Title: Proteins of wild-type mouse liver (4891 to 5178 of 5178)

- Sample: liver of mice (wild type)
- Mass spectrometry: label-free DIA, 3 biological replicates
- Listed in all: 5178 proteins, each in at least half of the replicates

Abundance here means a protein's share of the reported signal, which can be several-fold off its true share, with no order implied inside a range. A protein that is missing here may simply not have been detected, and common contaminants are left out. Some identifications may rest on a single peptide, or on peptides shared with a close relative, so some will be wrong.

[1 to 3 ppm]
- Adam9 [Q61072]
- Agap3 [Q8VHH5]
- Agps [Q8C0I1]
- Akap9 [Q70FJ1]
- Ap4s1 [Q9WVL1]
- Apcs [P12246]
- Arel1 [Q8CHG5]
- Armc6 [Q8BNU0]
- Asap1 [Q9QWY8]
- Atpsckmt [Q9D1Z3]
- Bloc1s4 [Q8VED2]
- Bltp3b [A2RSJ4]
- Bnip2 [O54940]
- Bpnt2 [Q80V26]
- Brat1 [Q8C3R1]
- Cacfd1 [Q8BG21]
- Cacul1 [Q8R0X2]
- Camsap3 [Q80VC9]
- Cant1 [Q8VCF1]
- Card19 [Q9D1I2]
- Cbx5 [Q61686]
- Ccdc90b [Q8C3X2]
- Cdk7 [Q03147]
- Cebpzos [Q8BTE5]
- Cfp [P11680]
- Cggbp1 [Q8BHG9]
- Cherp [Q8CGZ0]
- Cmc1 [Q9CPZ8]
- Cnot7 [Q60809]
- Colec11 [Q3SXB8]
- Creb3l3 [Q91XE9]
- Dcaf5 [Q80T85]
- Ddx56 [Q9D0R4]
- Dimt1 [Q9D0D4]
- Dis3l [Q8C0S1]
- Dnajc28 [Q8VCE1]
- Dock4 [P59764]
- Dtx4 [Q6PDK8]
- Dynlt1 [P51807]
- Efnb1 [P52795]
- Epg5 [Q80TA9]
- Esam [Q925F2]
- Fbxo30 [Q8BJL1]
- Fnbp1l [Q8K012]
- Fundc2 [Q9D6K8]
- Gca [Q8VC88]
- Git2 [Q9JLQ2]
- Gle1 [Q8R322]
- Glt1d1 [A4FUP9]
- Gpr107 [Q8BUV8]
- Gtf2f2 [Q8R0A0]
- Gtf2h1 [Q9DBA9]
- Gtf3c5 [Q8R2T8]
- Gtpbp6 [Q3U6U5]
- Gxylt1 [Q3UHH8]
- H2-Ab1 [P14483]
- H2-T23 [P06339]
- Habp2 [Q8K0D2]
- Heatr5a [Q5PRF0]
- Hk3 [Q3TRM8]
- Hkdc1 [Q91W97]
- Hyal2 [O35632]
- Ighv1-84 [P06327]
- Impa2 [Q91UZ5]
- Inpp5a [Q7TNC9]
- Ints5 [Q8CHT3]
- Ints7 [Q7TQK1]
- Ireb2 [Q811J3]
- Isy1 [Q69ZQ2]
- Jtb [O88824]
- Kdelr3/Kdelr2 [Q8R1L4]
- Lrch1 [P62046]
- Lrrc8a [Q80WG5]
- Manbal [Q9D8X0]
- Mcl1 [P97287]
- Mcm3 [P25206]
- Mfap4 [Q9D1H9]
- Mief1 [Q8BGV8]
- Mlf2 [Q99KX1]
- Mlx [O08609]
- Mob3b [Q8VE04]
- Mrm2 [Q9CPY0]
- N4bp2l1 [Q3V2Q8]
- Ncbp3 [Q8BZR9]
- Ncf1 [Q09014]
- Noc2l [Q9WV70]
- Noc4l [Q8BHY2]
- Nop53 [Q8BK35]
- Nxt2/Nxt1 [Q3UNA4]
- Ogn [Q62000]
- Ovca2 [Q9D7E3]
- P01843, Ig lambda-1 chain C region
- P10404, MLV-related proviral Env polyprotein
- Pak4 [Q8BTW9]
- Pea15 [Q62048]
- Pfdn1 [Q9CWM4]
- Pi4kb [Q8BKC8]
- Pik3cb [Q8BTI9]
- Pikfyve [Q9Z1T6]
- Plcb1 [Q9Z1B3]
- Plpp1 [Q61469]
- Ppwd1 [Q8CEC6]
- Prkd2/Prkd3 [Q8BZ03]
- Psmd10 [Q9Z2X2]
- Pxdn [Q3UQ28]
- Pycard [Q9EPB4]
- Rab30 [Q923S9]
- Rad50 [P70388]
- Ralgapb [Q8BQZ4]
- Rbbp6 [P97868]
- Rhpn2 [Q8BWR8]
- Rint1 [Q8BZ36]
- Rnaseh2a [Q9CWY8]
- Rnf149 [Q3U2C5]
- Rnf31 [Q924T7]
- Rp2 [Q9EPK2]
- Shoc2 [O88520]
- Shroom1 [Q5SX79]
- Slc3a1 [Q91WV7]
- Smarcal1 [Q8BJL0]
- Smim8 [Q9CQQ0]
- Smoc1 [Q8BLY1]
- Snx18 [Q91ZR2]
- Sos1 [Q62245]
- Sowahc [Q8C0J6]
- Spg11 [Q3UHA3]
- Spg21 [Q9CQC8]
- Spout1 [Q3UHX9]
- Srek1 [Q8BZX4]
- St3gal3 [P97325]
- Stim2 [P83093]
- Stk11 [Q9WTK7]
- Stmn1 [P54227]
- Syne1 [Q6ZWR6]
- Synj1 [Q8CHC4]
- Taf9b/Taf9 [Q6NZA9]
- Tbc1d22a [Q8R5A6]
- Tdrkh [Q80VL1]
- Thnsl1 [Q8BH55]
- Tlcd1 [Q99JT6]
- Tm7sf3 [Q9CRG1]
- Tmem168 [Q91VX9]
- Tmem176a [Q9DCS1]
- Tmem245 [B1AZA5]
- Tmf1 [B9EKI3]
- Tox4 [Q8BU11]
- Tp53rkb [Q99PW4]
- Trip6 [Q9Z1Y4]
- Tsc1 [Q9EP53]
- Ubiad1 [Q9DC60]
- Ubr1 [O70481]
- Uqcc3 [Q8K2T4]
- Urb1 [Q571H0]
- Usp25 [P57080]
- Utp6 [Q8VCY6]
- Vav1 [P27870]
- Vps50 [Q8CI71]
- Vwf [Q8CIZ8]
- Wdr44 [Q6NVE8]
- Wtap [Q9ER69]
- Ylpm1 [Q9R0I7]
- Yrdc [Q3U5F4]
- Zc3h4 [Q6ZPZ3]
- Zdhhc6 [Q9CPV7]
- Zfp2/Znf48/Znf354c [P08043]
- Znf512 [Q69Z99]
- Znf593 [Q9DB42]

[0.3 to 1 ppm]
- Aatf [Q9JKX4]
- Abhd10 [Q6PE15]
- Abitram [Q80ZQ9]
- Accs [A2AIG8]
- Adgrg3 [Q8R0T6]
- Aldh3b1 [Q80VQ0]
- Alg14 [Q9D081]
- Alox5ap [P30355]
- Alpl [P09242]
- Angel2 [Q8K1C0]
- Ankrd13d/Ankrd13a [Q6PD24]
- Antkmt [Q501J2]
- Ap4b1 [Q9WV76]
- Ap5b1 [Q3TAP4]
- Arhgap12 [Q8C0D4]
- Arhgef16 [Q3U5C8]
- Basp1 [Q91XV3]
- Bloc1s3 [Q5U5M8]
- Bud23 [Q9CY21]
- Camk1 [Q91YS8]
- Casp1 [P29452]
- Cers6 [Q8C172]
- Cldn2 [O88552]
- Cnnm3 [Q32NY4]
- Cyp2b9 [P12790]
- Dapk2 [Q8VDF3]
- Dhx57 [Q6P5D3]
- Dnaaf1 [Q9D2H9]
- Dnmt1 [P13864]
- Dock2 [Q8C3J5]
- Dock7/Dock6 [Q8R1A4]
- Ell [O08856]
- Enpp5 [Q9EQG7]
- Evl [P70429]
- Fam20b [Q8VCS3]
- Fen1 [P39749]
- Fhip1b [Q3U2I3]
- Gipc1 [Q9Z0G0]
- Gls [D3Z7P3]
- Gmpr [Q9DCZ1]
- Gnpda2 [Q9CRC9]
- Gprc5c [Q8K3J9]
- H2-DMb1 [P35737]
- Igkv12-41 [P01635]
- Ints6 [Q6PCM2]
- Irf9 [Q61179]
- Irs1 [P35569]
- Kin [Q8K339]
- Klb [Q99N32]
- Lad1 [P57016]
- Lbp [Q61805]
- Lcp2 [Q60787]
- Lect2 [O88803]
- Leo1 [Q5XJE5]
- Lrrc14 [Q8VC16]
- Med24 [Q99K74]
- Mmrn2 [A6H6E2]
- Mpeg1 [A1L314]
- Mre11 [Q61216]
- Mtmr6 [Q8VE11]
- Mtrf1l [Q8BJU9]
- Ndufv3 [Q8BK30]
- Nenf [Q9CQ45]
- Neo1 [P97798]
- Nmd3 [Q99L48]
- Nrp1 [P97333]
- Ntm [Q99PJ0]
- Paox [Q8C0L6]
- Papola [Q61183]
- Pcmtd2 [Q8BHD8]
- Pet100 [P0DJE0]
- Phax [Q9JJT9]
- Plek [Q9JHK5]
- Plp2 [Q9R1Q7]
- Ppp1r14b [Q62084]
- Ppp1r2 [Q9DCL8]
- Prpf18 [Q8BM39]
- Ptgis [O35074]
- Ptp4a1 [Q63739]
- Ptprg [Q05909]
- Rbfox2/Rbfox1 [Q8BP71]
- Rbm4b [Q8VE92]
- Rfc3 [Q8R323]
- Rgs10 [Q9CQE5]
- Rnaseh2b [Q80ZV0]
- Rnf5 [O35445]
- Rtp4 [Q9ER80]
- Sh2b1 [Q91ZM2]
- Sirpa [P97797]
- Slc1a4 [O35874]
- Slc39a9 [Q8BFU1]
- Snupn [Q80W37]
- Snx33 [Q4VAA7]
- Sppl2a [Q9JJF9]
- Stard13 [Q923Q2]
- Stx2 [Q00262]
- Taf5 [Q8C092]
- Tdrd3 [Q91W18]
- Tgfbrap1 [Q3UR70]
- Tmcc1 [Q69ZZ6]
- Tom1l1 [Q923U0]
- Trim47 [Q8C0E3]
- Tspan14 [Q8QZY6]
- Ttc32 [Q9DAC7]
- Tubgcp3 [P58854]
- Twsg1 [Q9EP52]
- Utp14a [Q640M1]
- Utp18 [Q5SSI6]
- Wdfy2 [Q8BUB4]
- Wdr33 [Q8K4P0]
- Zfp28 [P10078]
- Zhx2 [Q8C0C0]
- Znf22 [Q9ERU3]
- Znf787 [Q8BIF9]

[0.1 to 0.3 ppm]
- CEFIP [D3Z1D3]
- Col15a1 [O35206]
- Ly75 [Q60767]
- Rbm28 [Q8CGC6]
- Siglec12 [Q91Y57]
- Slc17a5 [Q8BN82]
- Srd5a3 [Q9WUP4]